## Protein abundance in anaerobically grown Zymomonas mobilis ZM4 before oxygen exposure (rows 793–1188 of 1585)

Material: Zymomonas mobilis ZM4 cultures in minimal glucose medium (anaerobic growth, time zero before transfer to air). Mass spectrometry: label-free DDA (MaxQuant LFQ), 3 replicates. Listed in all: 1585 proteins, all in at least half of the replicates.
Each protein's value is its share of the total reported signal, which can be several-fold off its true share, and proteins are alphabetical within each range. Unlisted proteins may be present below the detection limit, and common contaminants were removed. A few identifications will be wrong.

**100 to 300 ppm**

| gene | name |
| --- | --- |
| anmK | Anhydro-N-acetylmuramic acid kinase |
| aroK | Shikimate kinase |
| coq7 | 2-nonaprenyl-3-methyl-6-methoxy-1,4-benzoquinol hydroxylase (EC 1.14.13.-) (5-demethoxyubiquinone hydroxylase) (DMQ hydroxylase) |
| ddh | 2-hydroxyacid dehydrogenase homolog |
| dnaG | DNA primase (EC 2.7.7.-) |
| ftsA | Cell division protein FtsA |
| hisB | Imidazoleglycerol-phosphate dehydratase |
| hslV | ATP-dependent protease subunit HslV |
| ihfA | Integration host factor subunit alpha |
| lipA | Lipoyl synthase |
| nrdR | Transcriptional repressor NrdR |
| panC | Pantothenate synthetase |
| psd | Phosphatidylserine decarboxylase proenzyme |
| Q8GF33 | Secretory lipase |
| rlmE | Ribosomal RNA large subunit methyltransferase E |
| rmuC | DNA recombination protein RmuC homolog |
| rnc | Ribonuclease 3 |
| rpoH | RNA polymerase sigma factor RpoH |
| rsmA | Ribosomal RNA small subunit methyltransferase A |
| rsmI | Ribosomal RNA small subunit methyltransferase I (EC 2.1.1.198) (16S rRNA 2'-O-ribose C1402 methyltransferase) (rRNA (cytidine-2'-O-)-methyltransferase RsmI) |
| shc | Squalene--hopene cyclase |
| smpB | SsrA-binding protein |
| tatA | Sec-independent protein translocase protein TatA |
| tmk | Thymidylate kinase (EC 2.7.4.9) (dTMP kinase) |
| tyrC | Cyclohexadienyl dehydrogenase |
| ZMO0022 | Cysteine-rich domain-containing protein |
| ZMO0028 | Restriction endonuclease |
| ZMO0037 | Putative PTS IIA-like nitrogen-regulatory protein PtsN |
| ZMO0057 | Phage protein |
| ZMO0068 | Sel1 domain protein repeat-containing protein |
| ZMO0070 | Glutaredoxin, GrxB family |
| ZMO0087 | Uncharacterized protein |
| ZMO0107 | MobA-like NTP transferase domain-containing protein |
| ZMO0114 | Glutamine amidotransferase of anthranilate synthase |
| ZMO0115 | Aminotransferase class IV |
| ZMO0122 | Uncharacterized protein |
| ZMO0133 | Sel1 domain protein repeat-containing protein |
| ZMO0160 | Thioesterase superfamily protein |
| ZMO0162 | Protein TolR |
| ZMO0164 | Cell division and transport-associated protein TolA |
| ZMO0191 | DSBA oxidoreductase |
| ZMO0205 | NAD-dependent epimerase/dehydratase |
| ZMO0219 | Helicase domain protein |
| ZMO0226 | Short-chain dehydrogenase/reductase SDR |
| ZMO0276 | OstA family protein |
| ZMO0283 | Transporter, hydrophobe/amphiphile efflux-1 (HAE1) family |
| ZMO0286 | 26 kDa periplasmic immunogenic protein |
| ZMO0297 | CNNM transmembrane domain-containing protein |
| ZMO0305 | Stress responsive alpha-beta barrel domain protein |
| ZMO0306 | Glycosyl transferase group 1 |
| ZMO0309 | Short-chain dehydrogenase/reductase SDR |
| ZMO0322 | Riboflavin biosynthesis protein (EC 2.7.1.26) (EC 2.7.7.2) |
| ZMO0356 | Rod shape-determining protein MreC |
| ZMO0419 | Phospholipid/glycerol acyltransferase |
| ZMO0472 | RpsU-divergently transcribed protein |
| ZMO0476 | Riboflavin biosynthesis protein RibD |
| ZMO0482 | Fructose-1,6-bisphosphatase |
| ZMO0505 | Uncharacterized RNA pseudouridine synthase ZMO0505 |
| ZMO0564 | Polyprenyl synthetase |
| ZMO0575 | Methyltransferase |
| ZMO0602 | OmpA/MotB domain protein |
| ZMO0603 | Flagellar motor protein MotA |
| ZMO0604 | Flagellin domain protein |
| ZMO0609 | Flagellar basal-body rod protein FlgG (Distal rod protein) |
| ZMO0619 | Flagella basal body P-ring formation protein FlgA |
| ZMO0629 | Flagellin |
| ZMO0637 | ATPase, FliI/YscN family (EC 3.6.3.14) |
| ZMO0664 | Dicarboxylate transport domain-containing protein |
| ZMO0666 | DUF1318 domain-containing protein |
| ZMO0682 | CRISPR-associated protein, Csy1 family |
| ZMO0758 | Isochorismatase hydrolase |
| ZMO0763 | Tetratricopeptide domain protein |
| ZMO0864 | Cytidine deaminase (EC 3.5.4.5) (Cytidine aminohydrolase) |
| ZMO0882 | Methyl-accepting chemotaxis sensory transducer |
| ZMO0904 | Beta-galactosidase (EC 3.2.1.23) |
| ZMO0909 | Glycosyl transferase group 1 |
| ZMO0910 | ABC transporter related protein |
| ZMO0921 | Uncharacterized protein |
| ZMO0962 | N-acetylglucosamine-6-phosphate deacetylase (EC 3.5.1.25) |
| ZMO0970 | Purine nucleoside permease |
| ZMO0999 | Threonylcarbamoyl-AMP synthase (TC-AMP synthase) (EC 2.7.7.87) (L-threonylcarbamoyladenylate synthase) |
| ZMO1005 | Methyltransferase (EC 2.1.1.-) |
| ZMO1029 | ABC transporter related protein |
| ZMO1067 | Fe-S metabolism associated SufE |
| ZMO1086 | Glucanase (EC 3.2.1.-) |
| ZMO1099 | Double-strand break repair protein AddB |
| ZMO1173 | Translocation and assembly module TamB C-terminal domain-containing protein |
| ZMO1190 | Phosphopantothenoylcysteine decarboxylase/phosphopantothenate/cysteine ligase (EC 4.1.1.36) (EC 6.3.2.5) |
| ZMO1211 | Pyridine nucleotide-disulfide oxidoreductase dimerization region |
| ZMO1235 | Ferric uptake regulator, Fur family |
| ZMO1285 | Glucose-methanol-choline oxidoreductase |
| ZMO1294 | Sugar isomerase (SIS) |
| ZMO1318 | Thymidylate kinase |
| ZMO1327 | Phosphocarrier, HPr family |
| ZMO1331 | MscS Mechanosensitive ion channel |
| ZMO1351 | Carboxymethylenebutenolidase (EC 3.1.1.45) |
| ZMO1364 | Coproporphyrinogen-III oxidase (EC 1.3.98.3) |
| ZMO1404 | RNA polymerase, sigma-24 subunit, ECF subfamily |
| ZMO1406 | Alpha/beta hydrolase fold protein |
| ZMO1458 | Uncharacterized protein |
| ZMO1466 | Alpha/beta hydrolase fold protein |
| ZMO1484 | DNA helicase (EC 3.6.4.12) |
| ZMO1485 | Deoxyguanosinetriphosphate triphosphohydrolase-like protein |
| ZMO1521 | Uncharacterized protein |
| ZMO1527 | Acriflavin resistance protein |
| ZMO1530 | KpsF/GutQ family protein (EC 5.3.1.13) |
| ZMO1541 | Ferrous iron transport protein B |
| ZMO1654 | Ubiquinone biosynthesis O-methyltransferase (EC 2.1.1.64) |
| ZMO1682 | Aminotransferase (EC 2.6.1.-) |
| ZMO1749 | VacJ family lipoprotein |
| ZMO1790 | ABC transporter related protein |
| ZMO1801 | Integration host factor subunit beta |
| ZMO1816 | Transcriptional regulator, NifA, Fis Family |
| ZMO1825 | Nitrogenase molybdenum-iron protein beta chain (EC 1.18.6.1) |
| ZMO1861 | 2-nitropropane dioxygenase NPD |
| ZMO1875 | Aldolase |
| ZMO1887 | Isochorismatase hydrolase |
| ZMO1890 | Mitochondrial processing peptidase-like protein (EC 3.4.24.64) |
| ZMO1922 | Capsule polysaccharide biosynthesis protein |
| ZMO1956 | DNA repair protein RecN (Recombination protein N) |
| ZMO1969 | Sel1 domain protein repeat-containing protein |

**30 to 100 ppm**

| symbol | protein name |
| --- | --- |
| atpB | ATP synthase subunit a |
| cheD | Probable chemoreceptor glutamine deamidase CheD |
| coaD | Phosphopantetheine adenylyltransferase |
| dgtP | Deoxyguanosinetriphosphate triphosphohydrolase-like protein |
| dnaA | Chromosomal replication initiator protein DnaA |
| dxs1 | 1-deoxy-D-xylulose-5-phosphate synthase 1 |
| fabZ | 3-hydroxyacyl-[acyl-carrier-protein] dehydratase FabZ |
| flgH | Flagellar L-ring protein |
| flgI | Flagellar P-ring protein |
| ftsQ | Cell division protein FtsQ |
| glnD | Bifunctional uridylyltransferase/uridylyl-removing enzyme |
| gntP | Gluconate permease |
| grp | Glutamate uptake regulatory protein |
| hemE | Uroporphyrinogen decarboxylase (UPD) (URO-D) (EC 4.1.1.37) |
| hrcA | Heat-inducible transcription repressor HrcA |
| lipB | Octanoyltransferase |
| lolD | Lipoprotein-releasing system ATP-binding protein LolD |
| lptD | LPS-assembly protein LptD |
| metXA | Homoserine O-acetyltransferase |
| miaA | tRNA dimethylallyltransferase |
| mltG | Endolytic murein transglycosylase (EC 4.2.2.-) (Peptidoglycan polymerization terminase) |
| mnmE | tRNA modification GTPase MnmE |
| murI | Glutamate racemase (EC 5.1.1.3) |
| mutM | Formamidopyrimidine-DNA glycosylase |
| nadD | Probable nicotinate-nucleotide adenylyltransferase |
| nadK | NAD kinase |
| nth | Endonuclease III (EC 4.2.99.18) (DNA-(apurinic or apyrimidinic site) lyase) |
| panB2 | 3-methyl-2-oxobutanoate hydroxymethyltransferase 2 |
| prmC | Release factor glutamine methyltransferase |
| pth | Peptidyl-tRNA hydrolase |
| Q79RX8 | Uncharacterized protein |
| radA | DNA repair protein RadA |
| rlmH | Ribosomal RNA large subunit methyltransferase H |
| rluD | Ribosomal large subunit pseudouridine synthase D |
| rnpA | Ribonuclease P protein component (RNase P protein) (RNaseP protein) (EC 3.1.26.5) (Protein C5) |
| ruvA | Holliday junction branch migration complex subunit RuvA |
| ruvC | Crossover junction endodeoxyribonuclease RuvC |
| sacA | Sucrose-6-phosphate hydrolase |
| sacB | Levansucrase |
| sacC | Extracellular sucrase |
| secE | Protein translocase subunit SecE |
| secF | Protein-export membrane protein SecF |
| tpiA | Triosephosphate isomerase (TIM) (TPI) (EC 5.3.1.1) (Triose-phosphate isomerase) |
| trmD | tRNA (guanine-N(1)-)-methyltransferase |
| trmJ | tRNA (cytidine/uridine-2'-O-)-methyltransferase TrmJ (EC 2.1.1.200) (tRNA (cytidine(32)/uridine(32)-2'-O)-methyltransferase) (tRNA Cm32/Um32 methyltransferase) |
| trmL | tRNA (cytidine(34)-2'-O)-methyltransferase (EC 2.1.1.207) (tRNA (cytidine/uridine-2'-O-)-methyltransferase TrmL) |
| truA | tRNA pseudouridine synthase A |
| truB | tRNA pseudouridine synthase B |
| tsaD | tRNA N6-adenosine threonylcarbamoyltransferase |
| ZMO0001 | TonB-dependent receptor plug |
| ZMO0002 | Aminotransferase class I and II |
| ZMO0020 | LUD domain-containing protein |
| ZMO0030 | Glyoxalase/bleomycin resistance protein/dioxygenase |
| ZMO0039 | DNA polymerase III, epsilon subunit (EC 2.7.7.7) |
| ZMO0079 | Response regulator receiver protein |
| ZMO0085 | Methyl-accepting chemotaxis sensory transducer |
| ZMO0092 | Uncharacterized protein |
| ZMO0121 | AAA ATPase central domain protein |
| ZMO0124 | ATPase-like protein |
| ZMO0137 | Sel1 domain protein repeat-containing protein |
| ZMO0173 | Cell division protein ZapA |
| ZMO0174 | SnoaL |
| ZMO0197 | Penicillin-binding protein, 1A family |
| ZMO0208 | GCN5-related N-acetyltransferase |
| ZMO0223 | Putative auto-transporter adhesin head GIN domain-containing protein |
| ZMO0224 | Methionine biosynthesis protein MetW |
| ZMO0228 | Polysaccharide biosynthesis protein |
| ZMO0231 | Uncharacterized protein |
| ZMO0243 | Uncharacterized protein |
| ZMO0264 | Aspartyl protease |
| ZMO0274 | RNA polymerase sigma-54 factor |
| ZMO0281 | Transcriptional regulator, TetR family |
| ZMO0285 | RND efflux system, outer membrane lipoprotein, NodT family |
| ZMO0331 | Murein endopeptidase K |
| ZMO0341 | Short-chain dehydrogenase/reductase SDR |
| ZMO0346 | Ammonium transporter |
| ZMO0350 | Putative ParB-like nuclease |
| ZMO0351 | Putative DNA helicase |
| ZMO0352 | CDP-glycerol:poly(Glycerophosphate) glycerophosphotransferase |
| ZMO0359 | Penicillin-binding protein 2 (EC 2.4.1.129) |
| ZMO0377 | HhH-GPD family protein |
| ZMO0401 | Diguanylate cyclase/phosphodiesterase |
| ZMO0412 | UPF0056 inner membrane protein |
| ZMO0429 | Iron-sulfur cluster assembly accessory protein |
| ZMO0430 | Pyrimidine 5'-nucleotidase |
| ZMO0445 | SGNH hydrolase-type esterase domain-containing protein |
| ZMO0447 | Uncharacterized protein |
| ZMO0459 | Lipoprotein releasing system, transmembrane protein, LolC/E family |
| ZMO0469 | Uncharacterized protein |
| ZMO0480 | Histidine kinase |
| ZMO0495 | Translocation and assembly module TamB C-terminal domain-containing protein |
| ZMO0497 | Phosphoglycolate phosphatase |
| ZMO0507 | Protein ZMO0507 |
| ZMO0508 | GCN5-related N-acetyltransferase |
| ZMO0561 | TonB-dependent receptor plug |
| ZMO0565 | ATP-dependent helicase HrpB |
| ZMO0578 | Sodium:dicarboxylate symporter |
| ZMO0597 | Uncharacterized protein |
| ZMO0598 | Integrase family protein |
| ZMO0601 | Histidine kinase |
| ZMO0606 | Flagellar protein FlgJ N-terminal domain-containing protein |
| ZMO0610 | Flagellar basal-body rod protein FlgF |
| ZMO0613 | Flagellar basal-body rod protein FlgC |
| ZMO0614 | Flagellar basal body rod protein FlgB |
| ZMO0617 | OmpA-like domain-containing protein |
| ZMO0621 | Anti-sigma-28 factor FlgM family protein |
| ZMO0624 | Flagellar biosynthesis protein FlhA |
| ZMO0625 | Site-determining protein |
| ZMO0626 | RNA polymerase, sigma 28 subunit, FliA/WhiG |
| ZMO0631 | Sigma54 specific transcriptional regulator, Fis family |
| ZMO0634 | Flagellar M-ring protein FliF |
| ZMO0636 | Flagellar assembly protein FliH |
| ZMO0642 | Flagellar basal body-associated protein FliL |
| ZMO0643 | Surface presentation of antigens (SPOA) protein |
| ZMO0644 | Flagellar motor switch protein FliN |
| ZMO0651 | Flagellar hook-associated protein 2 (HAP2) (Flagellar cap protein) |
| ZMO0658 | Peptidase M20 |
| ZMO0659 | HAD-superfamily subfamily IB hydrolase, TIGR01490 |
| ZMO0675 | Transcriptional regulator, LysR family |
| ZMO0683 | CRISPR-associated protein, Csy2 family |
| ZMO0685 | CRISPR-associated protein, Csy4 family |
| ZMO0710 | DUF2066 domain-containing protein |
| ZMO0736 | Acetyl-CoA carboxylase, biotin carboxyl carrier protein |
| ZMO0746 | SH3-like domain-containing protein |
| ZMO0774 | Transcriptional regulator, LysR family |
| ZMO0780 | RND efflux system, outer membrane lipoprotein, NodT family |
| ZMO0785 | Putative pre-16S rRNA nuclease |
| ZMO0786 | Membrane bound FAD containing D-sorbitol dehydrogenase |
| ZMO0798 | RND efflux system, outer membrane lipoprotein, NodT family |
| ZMO0809 | UPF0235 protein ZMO0809 |
| ZMO0818 | 6-carboxy-5,6,7,8-tetrahydropterin synthase (EC 4.-.-.-) |
| ZMO0830 | Cell division protein FtsW |
| ZMO0846 | Sodium/hydrogen exchanger |
| ZMO0850 | Sigma54 specific transcriptional regulator, Fis family |
| ZMO0859 | Aminotransferase class V |
| ZMO0868 | Hopene-associated glycosyltransferase HpnB |
| ZMO0873 | Hopanoid-associated phosphorylase |
| ZMO0888 | Resolvase domain protein |
| ZMO0889 | Aldose 1-epimerase (EC 5.1.3.3) (Galactose mutarotase) |
| ZMO0902 | TonB-dependent receptor |
| ZMO0907 | Glycosyl transferase family 2 |
| ZMO0915 | Copper-translocating P-type ATPase |
| ZMO0919 | Diguanylate cyclase with beta propeller sensor |
| ZMO0920 | C-type lysozyme inhibitor domain-containing protein |
| ZMO0922 | Helix-turn-helix domain-containing protein |
| ZMO0925 | Cold-shock DNA-binding domain protein |
| ZMO0926 | Mammalian cell entry related domain protein |
| ZMO0939 | Guanine deaminase |
| ZMO0940 | Transcriptional regulator, MarR family |
| ZMO0947 | Glycosyl transferase family 2 |
| ZMO0951 | Coproporphyrinogen oxidase (EC 1.3.3.3) |
| ZMO0979 | TonB-dependent receptor |
| ZMO0981 | ABC transporter related protein |
| ZMO0984 | Peptidase M23 |
| ZMO0988 | DUF465 domain-containing protein |
| ZMO1006 | Dihydropteroate synthase (EC 2.5.1.15) |
| ZMO1013 | dTTP/UTP pyrophosphatase |
| ZMO1015 | ABC-type transport auxiliary lipoprotein component domain-containing protein |
| ZMO1017 | ABC transporter related protein |
| ZMO1018 | Phospholipid/cholesterol/gamma-HCH transport system permease protein |
| ZMO1020 | Orn/DAP/Arg decarboxylase 2 |
| ZMO1026 | Uncharacterized protein |
| ZMO1040 | TonB-dependent receptor |
| ZMO1041 | NUDIX hydrolase |
| ZMO1043 | LemA family protein |
| ZMO1055 | Diguanylate cyclase/phosphodiesterase |
| ZMO1064 | Phage shock protein B |
| ZMO1081 | CobQ/CobB/MinD/ParA nucleotide binding domain-containing protein |
| ZMO1091 | DNA polymerase III, delta prime subunit |
| ZMO1095 | MazG family protein |
| ZMO1105 | Histidine kinase |
| ZMO1121 | Transcriptional regulator, MerR family |
| ZMO1125 | Histidine kinase |
| ZMO1127 | tRNA-dihydrouridine synthase (EC 1.3.1.-) |
| ZMO1129 | Uncharacterized protein |
| ZMO1149 | Zinc metalloprotease (EC 3.4.24.-) |
| ZMO1151 | Phosphatidate cytidylyltransferase (EC 2.7.7.41) |
| ZMO1170 | Antibiotic biosynthesis monooxygenase |
| ZMO1171 | Beta-hexosaminidase (EC 3.2.1.52) |
| ZMO1174 | Surface antigen (D15) |
| ZMO1179 | Uncharacterized RNA methyltransferase ZMO1179 |
| ZMO1181 | N-formylglutamate amidohydrolase |
| ZMO1183 | TPR repeat-containing protein |
| ZMO1185 | Uracil-DNA glycosylase superfamily |
| ZMO1189 | Probable protein kinase UbiB (EC 2.7.-.-) |
| ZMO1207 | Nitrilase/cyanide hydratase and apolipoprotein N-acyltransferase |
| ZMO1215 | Anti-sigma factor NepR domain-containing protein |
| ZMO1221 | Uncharacterized protein |
| ZMO1231 | Single-stranded-DNA-specific exonuclease RecJ |
| ZMO1242 | Uncharacterized protein ZMO1242 |
| ZMO1243 | Uncharacterized protein ZMO1243 |
| ZMO1248 | DUF3617 family protein |
| ZMO1261 | Extracellular solute-binding protein family 3 |
| ZMO1284 | Gluconate 2-dehydrogenase (Acceptor) (EC 1.1.99.3) |
| ZMO1287 | Glycosyl transferase group 1 |
| ZMO1298 | TonB-dependent receptor plug |
| ZMO1301 | WavE lipopolysaccharide synthesis |
| ZMO1306 | Hemolysin A |
| ZMO1308 | DNA polymerase III chi subunit HolC |
| ZMO1317 | Thymidylate kinase |
| ZMO1319 | Tetratricopeptide repeat protein |
| ZMO1325 | Nucleotide-binding protein ZMO1325 |
| ZMO1341 | Metalloprotease |
| ZMO1352 | Inner membrane protein YbhL |
| ZMO1365 | Diguanylate cyclase with beta propeller sensor |
| ZMO1380 | Transcriptional regulator, AraC family |
| ZMO1386 | 5-bromo-4-chloroindolyl phosphate hydrolysis protein |
| ZMO1387 | Two component transcriptional regulator, winged helix family |
| ZMO1391 | Diacylglycerol kinase catalytic region |
| ZMO1394 | Permease YjgP/YjgQ family protein |
| ZMO1399 | Fatty acid hydroxylase |
| ZMO1432 | Fusaric acid resistance protein conserved region |
| ZMO1433 | DNA polymerase III, delta subunit |
| ZMO1439 | Nitrilase/cyanide hydratase and apolipoprotein N-acyltransferase |
| ZMO1455 | Resolvase domain protein |
| ZMO1462 | NMT1/THI5 like domain protein |
| ZMO1473 | Uncharacterized protein |
| ZMO1490 | Outer membrane protein beta-barrel domain-containing protein |
| ZMO1506 | Uncharacterized protein |
| ZMO1540 | FeoA family protein |
| ZMO1549 | BolA family protein |
| ZMO1553 | Thiamine-monophosphate kinase (EC 2.7.4.16) |
| ZMO1561 | Short-chain dehydrogenase/reductase SDR |
| ZMO1563 | Salt-induced outer membrane protein |
| ZMO1569 | Pyruvate formate-lyase-activating enzyme (EC 1.97.1.4) |
| ZMO1578 | Short-chain dehydrogenase/reductase SDR |
| ZMO1590 | ABC transporter related protein |
| ZMO1610 | Uncharacterized protein |
| ZMO1611 | DUF3618 domain-containing protein |
| ZMO1634 | Smr protein/MutS2 |
| ZMO1641 | DUF4136 domain-containing protein |
| ZMO1644 | DEAD/DEAH box helicase domain protein |
| ZMO1650 | Beta-lactamase |
| ZMO1660 | Rap1a immunity protein domain-containing protein |
| ZMO1672 | Uncharacterized protein |
| ZMO1673 | Aldo/keto reductase |
| ZMO1683 | L-asparaginase, type II (EC 3.5.1.1) |
| ZMO1688 | Folate-binding protein YgfZ |
| ZMO1699 | Exodeoxyribonuclease III Xth |
| ZMO1723 | Laccase domain protein |
| ZMO1730 | Serine O-acetyltransferase (EC 2.3.1.30) |
| ZMO1734 | CDP-glycerol:poly(Glycerophosphate) glycerophosphotransferase |
| ZMO1766 | Mg2 transporter protein CorA family protein |
| ZMO1769 | Lipoprotein |
| ZMO1772 | NAD(P)H quinone oxidoreductase, PIG3 family |
| ZMO1781 | MscS Mechanosensitive ion channel |
| ZMO1806 | Maltose O-acetyltransferase (EC 2.3.1.79) |
| ZMO1808 | Uncharacterized protein |
| ZMO1810 | Electron transport complex subunit G |
| ZMO1815 | TonB-dependent siderophore receptor |
| ZMO1818 | 4Fe-4S ferredoxin iron-sulfur binding domain protein |
| ZMO1824 | Nitrogenase protein alpha chain (EC 1.18.6.1) |
| ZMO1848 | Periplasmic binding protein |
| ZMO1874 | BolA family protein |
| ZMO1877 | Glutamine cyclotransferase |
| ZMO1880 | Uncharacterized protein |
| ZMO1903 | Hydroxymethylbilane synthase (EC 2.5.1.61) |
| ZMO1917 | 8-amino-7-oxononanoate synthase (EC 2.3.1.47) |
| ZMO1918 | Adenosylmethionine-8-amino-7-oxononanoate aminotransferase |
| ZMO1932 | Uncharacterized protein |
| ZMO1944 | Transcriptional regulator, GntR family with aminotransferase domain |
| ZMO1958 | Uncharacterized protein |
| ZMO1962 | Histidine kinase |
| ZMO1966 | DUF4062 domain-containing protein |
| ZMO1967 | Beta-lactamase (EC 3.5.2.6) |
| ZMO1986 | TonB-dependent receptor plug |
| ZMO1989 | Methylated-DNA/protein-cysteine methyltransferase |
| ZMO1992 | Carboxymethylenebutenolidase (EC 3.1.1.45) |
| ZMO2014 | Uncharacterized protein |
| ZMO2023 | MltA domain protein |
| zrp | HTH-type transcriptional regulator Zrp |
| ZZM4_0088 | 56B-like ribbon-helix-helix domain-containing protein |
| ZZM4_0102 | GapR-like DNA-binding domain-containing protein |
| ZZM4_0113 | Addiction module antitoxin, RelB/DinJ family |
| ZZM4_0140 | Stability/partitioning determinant |